Mus musculus Eukaryotic translation initiation factor 3 subunit B (Eif3b) [Q8JZQ9] (entries 1 to 266 of 532)

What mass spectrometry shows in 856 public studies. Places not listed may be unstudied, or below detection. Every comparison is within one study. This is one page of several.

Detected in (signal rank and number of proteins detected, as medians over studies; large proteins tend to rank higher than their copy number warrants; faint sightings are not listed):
- Pfa1 cells — no. 61 of 4100 (1 study)
- B16-F10 cells — no. 100 of 7400 (1 study)
- reticulocytes — no. 56 of 2000 (1 study)
- N9 microglia — no. 120 of 6300 (1 study)
- activated CD4+ T cells — no. 120 of 4600 (2 studies, 110 to 120)
- spinal cord neural stem cells — no. 140 of 5400 (1 study)
- KPK cells — no. 140 of 3700 (1 study)
- anterior presomitic mesoderm — no. 210 of 7500 (1 study)
- muscle satellite cells — no. 130 of 2700 (1 study)
- somites — no. 220 of 7500 (1 study)
- posterior presomitic mesoderm — no. 220 of 7400 (1 study)
- ML-1 cells — no. 220 of 7000 (1 study)
- LLC cells — no. 200 of 5500 (1 study)
- KP-1 cells — no. 160 of 3600 (1 study)
- NSC-34 cells — no. 210 of 6300 (1 study)
- retinal progenitor cells — no. 180 of 4700 (1 study)
- B16 cells — no. 200 of 5600 (1 study)
- MutuDC cells — no. 220 of 6400 (1 study)
- activated B cells — no. 250 of 7800 (2 studies, 200 to 290)
- cytotoxic T cells — no. 240 of 6600 (5 studies, 210 to 270)
- embryo head — no. 250 of 7400 (1 study)
- bone marrow inflammatory monocytes — no. 250 of 6700 (1 study)
- kidney medullary cells — no. 200 of 4200 (1 study)
- neocortex — no. 240 of 5100 (1 study)
- Ba/F3 cells — no. 240 of 4900 (3 studies, 210 to 240)
- head — no. 260 of 5800 (1 study)
- lung fibroblasts — no. 290 of 7100 (1 study)
- blood progenitor cells — no. 320 of 8300 (1 study)
- spermatogonia — no. 280 of 5900 (2 studies, 250 to 310)
- lineage-negative bone marrow cells — no. 230 of 4000 (1 study)
- immortalized macrophages — no. 220 of 3400 (2 studies, 190 to 250)
- pancreas — no. 200 of 2700 (5 studies, 180 to 490)
- iKras PDAC cells — no. 270 of 5100 (1 study)
- bone marrow pro/pre-B cells — no. 250 of 4200 (1 study)
- lung tumor-derived cells — no. 160 of 1800 (1 study)
- NCU10K cells — no. 230 of 3600 (1 study)
- T-cell blasts — no. 250 of 4100 (1 study)
- lacrimal gland — no. 150 of 1500 (1 study)
- AML cells — no. 300 of 5600 (1 study)
- gastruloids — no. 280 of 5000 (1 study)
- fibroblasts — no. 330 of 6400 (2 studies, 290 to 360)
- lymph node T cells — no. 340 of 7000 (1 study)
- lens fiber cells — no. 200 of 2300 (1 study)
- LM3 cells — no. 320 of 5800 (1 study)
- CLU177 cells — no. 270 of 4100 (1 study)
- preCFU-E bone marrow progenitors — no. 280 of 4400 (1 study)
- mIMCD-3 cells — no. 310 of 5100 (2 studies, 250 to 370)
- glomeruli — no. 430 of 9700 (1 study)
- lens — no. 240 of 3100 (2 studies, 130 to 350)
- neuroblastoma tumor — no. 400 of 8200 (2 studies, 390 to 420)
- spermatocytes — no. 380 of 7000 (1 study)
- MPC3 cells — no. 230 of 2500 (1 study)
- colon (Mus musculus with Citrobacter rodentium) — no. 320 of 4700 (1 study)
- lung tumor — no. 320 of 5000 (2 studies, 270 to 380)
- IMG microglial cells — no. 400 of 7700 (2 studies, 310 to 500)
- small cell lung cancer cells — no. 360 of 5700 (1 study)
- Th2 cells — no. 400 of 7200 (2 studies, 330 to 470)
- spleen T cells — no. 270 of 3300 (1 study)
- bEnd.3 cells — no. 350 of 5300 (2 studies, 340 to 360)
- embryonic stem cells — no. 340 of 4900 (26 studies, middle half 260 to 430)
- pancreatic cancer organoids — no. 350 of 5100 (1 study)
- CT26 cells — no. 230 of 2100 (1 study)
- CD8+ T cells — no. 400 of 6500 (15 studies, middle half 290 to 480)
- pericytes — no. 350 of 5000 (1 study)
- cortical neurons (Mus musculus with West Nile virus) — no. 350 of 4800 (1 study)
- blastocyst — no. 330 of 4200 (5 studies, 310 to 2300)
- NIH-3T3 cells — no. 340 of 4300 (9 studies, middle half 250 to 430)
- B cells — no. 400 of 6000 (3 studies, 360 to 490)
- osteoclasts — no. 310 of 3400 (1 study)
- Hoxb8-FL cells — no. 270 of 2600 (1 study)
- preMegE bone marrow progenitors — no. 340 of 4200 (1 study)
- BV-2 cells — no. 410 of 6000 (5 studies, 150 to 550)
- TtT/GF cells — no. 240 of 2000 (1 study)
- Neuro-2a cells — no. 390 of 5200 (4 studies, 220 to 840)
- embryonic fibroblasts — no. 380 of 4800 (26 studies, middle half 290 to 540)
- lung adenocarcinoma cells — no. 410 of 5500 (1 study)
- cancer-associated fibroblasts — no. 410 of 5500 (1 study)
- primary myoblasts — no. 400 of 5000 (2 studies, 390 to 410)
- CGR8 cells — no. 440 of 6000 (1 study)
- neural progenitor cells — no. 280 of 2400 (3 studies, 83 to 350)
- tail tendon — no. 280 of 2300 (1 study)
- alveolar type 2 cells — no. 360 of 3700 (1 study)
- thymus — no. 520 of 7800 (3 studies, 220 to 550)
- spleen B cells — no. 460 of 5900 (2 studies, 380 to 540)
- Paneth cells (Mus musculus with Salmonella enterica) — no. 400 of 4600 (1 study)
- intestinal organoids — no. 410 of 4600 (3 studies, 400 to 1300)
- Th17 cells — no. 420 of 4600 (2 studies, 360 to 480)
- activated splenocytes — no. 440 of 5000 (1 study)
- Paneth cells — no. 420 of 4600 (1 study)
- skin fibroblasts — no. 460 of 5400 (1 study)
- round spermatids — no. 490 of 6100 (2 studies, 360 to 630)
- Pfa1 embryonic fibroblasts — no. 280 of 1900 (1 study)
- lymph node fibroblastic reticular cells — no. 340 of 2800 (1 study)
- cortical cultures (Mus musculus with Human alphaherpesvirus 1) — no. 410 of 4100 (1 study)
- pluripotent stem cells — no. 540 of 7000 (1 study)
- testis — no. 470 of 5200 (9 studies, middle half 440 to 550)
- pancreatic cancer cells — no. 560 of 7100 (1 study)
- natural killer cells — no. 450 of 4600 (2 studies, 410 to 500)
- hepatocellular carcinoma tumor — no. 220 of 1100 (1 study)
- immortalized bone marrow-derived macrophages — no. 450 of 4400 (5 studies, 230 to 650)
- preosteoclasts — no. 510 of 5600 (1 study)
- peritoneal mast cells — no. 470 of 4700 (1 study)
- Y1 cells — no. 400 of 3400 (1 study)
- spinal cord stem cell cultures — no. 480 of 4900 (1 study)
- dendritic cells — no. 160 of 560 (1 study)
- CD4+ T cells — no. 540 of 6100 (9 studies, middle half 480 to 620)
- submandibular gland — no. 430 of 3900 (1 study)
- pre-B cells — no. 380 of 3000 (2 studies, 200 to 560)
- BMA3.1A7 cells — no. 520 of 5500 (1 study)
- podocytes — no. 520 of 5500 (2 studies, 330 to 700)
- bone marrow monocytes — no. 450 of 4100 (1 study)
- naive CD8+ T cells — no. 480 of 4700 (2 studies, 430 to 540)
- MEF cells — no. 500 of 5100 (1 study)
- back skin — no. 420 of 3600 (1 study)
- spleen — no. 550 of 6100 (13 studies, middle half 410 to 660)
- tenocytes — no. 560 of 6200 (1 study)
- RIL-175 cells — no. 310 of 1900 (1 study)
- hematopoietic stem cells — no. 500 of 4900 (2 studies, 180 to 830)
- T cells — no. 510 of 5100 (4 studies, 390 to 690)
- Hepa 1-6 cells — no. 570 of 6100 (2 studies, 58 to 1100)
- diaphragm — no. 580 of 6100 (1 study)
- ileum — no. 460 of 3800 (2 studies, 420 to 510)
- AML12 cells — no. 490 of 4100 (3 studies, 280 to 490)
- activated T cells — no. 360 of 2300 (1 study)
- naive CD4+ T cells — no. 450 of 3500 (4 studies, 370 to 770)
- pancreatic islets — no. 580 of 5700 (6 studies, 400 to 820)
- mammary tumor cells — no. 410 of 2800 (2 studies, 52 to 770)
- cortical neurons — no. 550 of 4900 (9 studies, middle half 500 to 1100)
- neural stem cells — no. 470 of 3600 (4 studies, 210 to 580)
- spinal cord macrophages — no. 720 of 8400 (1 study)
- gastric epithelial cells — no. 530 of 4400 (1 study)
- E0771 cells — no. 620 of 6000 (1 study)
- embryonic cerebral cortex — no. 630 of 6200 (2 studies, 320 to 940)
- colon epithelial cells — no. 560 of 4700 (5 studies, 160 to 1100)
- hematopoietic progenitor cells — no. 660 of 6600 (1 study)
- leukemia stem cells — no. 640 of 6100 (2 studies, 480 to 810)
- distal colon — no. 640 of 6000 (1 study)
- bone marrow — no. 570 of 4400 (4 studies, 370 to 750)
- peritoneal exudate cells — no. 590 of 4700 (1 study)
- cortical cultures — no. 440 of 2700 (2 studies, 380 to 510)
- forebrain excitatory neurons — no. 590 of 4700 (1 study)
- splenic CD4+ T cells — no. 360 of 1700 (1 study)
- pancreatic epithelial cells — no. 640 of 5400 (1 study)
- GT1-7 cells — no. 540 of 3700 (1 study)
- Hoxb8 progenitor cells — no. 610 of 4800 (1 study)
- liver endothelial cells — no. 560 of 4100 (1 study)
- mast cells — no. 720 of 6600 (1 study)
- paw skin — no. 740 of 6900 (2 studies, 700 to 780)
- MH22a cells — no. 710 of 6300 (1 study)
- ovary — no. 740 of 6900 (2 studies, 540 to 940)
- reprogrammed hepatocytes — no. 560 of 3800 (1 study)
- proximal colon — no. 690 of 5900 (1 study)
- embryo — no. 670 of 5400 (2 studies, 280 to 1000)
- cortical thymic epithelial cells — no. 490 of 2900 (1 study)
- cardiac outflow tract — no. 720 of 6200 (1 study)
- RAW264.7 cells — no. 570 of 3800 (6 studies, 280 to 860)
- cortical astrocytes — no. 570 of 3900 (2 studies, 370 to 770)
- C2C12 cells — no. 710 of 6100 (2 studies, 560 to 870)
- cultured microglia — no. 780 of 7000 (1 study)
- muscle stem cells — no. 710 of 5900 (2 studies, 510 to 910)
- large intestine — no. 800 of 7300 (1 study)
- stomach — no. 820 of 7700 (3 studies, 680 to 880)
- J774A.1 cells — no. 730 of 5900 (1 study)
- cardiac endothelial cells — no. 450 of 2100 (1 study)
- thalamus — no. 920 of 8800 (1 study)
- nucleus pulposus — no. 640 of 4300 (1 study)
- marginal zone B cells — no. 690 of 4900 (1 study)
- splenic marginal zone B cells — no. 690 of 4900 (1 study)
- LSK hematopoietic stem and progenitor cells — no. 390 of 1500 (1 study)
- forebrain — no. 880 of 7600 (1 study)
- hepatoma cells — no. 940 of 8600 (1 study)
- small intestine — no. 790 of 6000 (2 studies, 670 to 910)
- mini-oocytes — no. 800 of 6000 (1 study)
- kidney glomerulus — no. 960 of 8800 (1 study)
- bone marrow neutrophils — no. 630 of 3700 (4 studies, 520 to 1200)
- alveolar macrophages — no. 650 of 4000 (1 study)
- induced regulatory T cells — no. 640 of 3800 (1 study)
- jejunum — no. 700 of 4500 (4 studies, 580 to 1200)
- cortico-hippocampal neurons — no. 640 of 3800 (1 study)
- dorsal root ganglion — no. 930 of 7900 (3 studies, 260 to 930)
- colon — no. 610 of 3300 (12 studies, middle half 570 to 830)
- cornea — no. 360 of 1100 (1 study)
- cecum — no. 690 of 4200 (1 study)
- γδT17 cells — no. 830 of 6100 (1 study)
- germinal vesicle oocytes — no. 660 of 3800 (2 studies, 450 to 880)
- peritoneal macrophages — no. 900 of 6800 (1 study)
- forepaw — no. 640 of 3500 (1 study)
- liver sinusoidal endothelial cells — no. 900 of 6500 (1 study)
- colon epithelium (Mus musculus with Citrobacter rodentium) — no. 890 of 6300 (1 study)
- RAW264.7 cells (Mus musculus with Streptococcus suis) — no. 600 of 2800 (1 study)
- Hoxb8-derived macrophages — no. 810 of 5100 (2 studies, 720 to 900)
- monocytic MDSCs — no. 490 of 1900 (1 study)
- C2C12 myoblasts — no. 470 of 1700 (1 study)
- MIN6 cells — no. 860 of 5600 (2 studies, 430 to 1300)
- thoracic aorta — no. 760 of 4400 (2 studies, 520 to 1000)
- macrophages — no. 850 of 5500 (2 studies, 650 to 1100)
- dorsal root ganglion macrophages — no. 500 of 1900 (1 study)
- astrocytes — no. 970 of 6800 (2 studies, 460 to 1500)
- inhibitory forebrain neurons — no. 720 of 3800 (1 study)
- glomerular endothelial cells — no. 750 of 4000 (1 study)
- lung neutrophils — no. 750 of 4000 (2 studies, 740 to 770)
- gonadal adipose tissue — no. 970 of 6400 (1 study)
- granulosa cells — no. 690 of 3200 (1 study)
- calvarial osteoblasts — no. 860 of 4800 (1 study)
- hippocampal neurons — no. 1100 of 7300 (2 studies, 1000 to 1100)
- EpH4 cells — no. 540 of 1800 (1 study)
- bone marrow-derived macrophages — no. 760 of 3600 (13 studies, middle half 400 to 850)
- mesangial cells — no. 750 of 3500 (1 study)
- fetal liver HSPCs — no. 780 of 3800 (1 study)
- bone marrow-derived dendritic cells (Mus musculus with Murine coronavirus) — no. 640 of 2600 (1 study)
- back skin dermis — no. 560 of 1900 (1 study)
- blood myeloid cells — no. 1000 of 6000 (1 study)
- intestinal epithelial cells — no. 1100 of 7300 (1 study)
- midbrain — no. 930 of 5100 (1 study)
- primary neurons — no. 1300 of 9200 (1 study)
- lung — no. 960 of 5400 (20 studies, middle half 730 to 1100)
- bone marrow-derived dendritic cells — no. 700 of 2900 (2 studies, 700 to 710)
- small intestine epithelium — no. 860 of 4200 (2 studies, 470 to 1200)
- C2C12 myotubes — no. 800 of 3700 (4 studies, 750 to 1000)
- type II pneumocytes — no. 530 of 1600 (1 study)
- sublingual gland — no. 820 of 3900 (1 study)
- liver — no. 930 of 4800 (90 studies, middle half 650 to 1200)
- kidney abscess (Mus musculus with Staphylococcus aureus) — no. 620 of 2100 (1 study)
- colon crypt stem cells — no. 540 of 1600 (1 study)
- cardiomyocytes — no. 850 of 3900 (2 studies, 650 to 1100)
- kidney — no. 980 of 5100 (27 studies, middle half 700 to 1300)
- blood basophils — no. 840 of 3700 (1 study)
- neural retina — no. 1100 of 6200 (2 studies, 960 to 1300)
- gonadal white adipocytes — no. 1300 of 7600 (1 study)
- brown adipose tissue — no. 980 of 4500 (10 studies, middle half 810 to 1000)
- colon absorptive progenitor cells — no. 590 of 1600 (1 study)
- glomerulus — no. 960 of 4200 (5 studies, 720 to 2500)
- skin — no. 760 of 2600 (4 studies, 600 to 820)
- morula — no. 730 of 2400 (4 studies, 440 to 1100)
- left atrium — no. 1100 of 5300 (2 studies)
- ear dermis — no. 660 of 2000 (1 study)
- bronchoalveolar lavage fluid — no. 650 of 1900 (2 studies, 560 to 740)
- splenic red pulp macrophages — no. 1200 of 6400 (1 study)
- forearm bone — no. 1200 of 6400 (1 study)
- calvaria — no. 1000 of 4600 (1 study)
- epididymal white adipose tissue — no. 1000 of 4800 (5 studies, 820 to 1600)
- cerebral microvessels — no. 730 of 2300 (1 study)
- right atrium — no. 1100 of 5500 (2 studies, 1100 to 1200)
- prefrontal cortex — no. 1100 of 5600 (4 studies, 1100 to 1200)
- microglia — no. 1200 of 5600 (10 studies, middle half 960 to 1300)
- intestine — no. 1200 of 6000 (4 studies, 760 to 1800)
- 3T3-L1 adipocytes — no. 870 of 3000 (1 study)
- oocytes and preimplantation embryos — no. 820 of 2600 (1 study)
- mixed forebrain culture — no. 930 of 3300 (1 study)
- colonic mucus — no. 640 of 1500 (1 study)
- adipose tissue — no. 1300 of 6500 (1 study)
- muscle — no. 980 of 3500 (2 studies, 850 to 1100)
- nucleus accumbens — no. 1200 of 5400 (1 study)
- brainstem — no. 1200 of 5000 (2 studies, 1100 to 1300)
- MII oocytes — no. 1200 of 5200 (3 studies, 900 to 1500)
- right ventricle — no. 1200 of 4900 (3 studies, 1200 to 1800)
- hepatocytes — no. 1100 of 3900 (5 studies, 510 to 2100)
- skeletal muscle — no. 1000 of 3500 (14 studies, middle half 890 to 1200)
- pelvis — no. 1300 of 6100 (1 study)
- colon secretory progenitor cells — no. 570 of 1100 (1 study)
- femur — no. 1400 of 6200 (1 study)
- soleus muscle — no. 1200 of 4500 (6 studies, 1000 to 1600)
- hypothalamus — no. 1400 of 6200 (6 studies, 1200 to 1800)
- colon enterocytes — no. 670 of 1500 (1 study)
- brain endothelial cells — no. 1000 of 3700 (6 studies, 600 to 1900)
- quadriceps muscle — no. 1100 of 4000 (3 studies, 850 to 1600)